Sus scrofa TMPRSS15 (Enteropeptidase) [A0A287AAQ8]

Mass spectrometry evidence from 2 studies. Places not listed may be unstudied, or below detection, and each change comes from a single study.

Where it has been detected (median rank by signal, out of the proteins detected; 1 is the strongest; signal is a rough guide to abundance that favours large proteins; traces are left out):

- ileal contents: rank 84 of 270 (1 study)
- duodenum: rank 620 of 3500 (1 study)
- stomach pylorus: rank 870 of 3000 (1 study)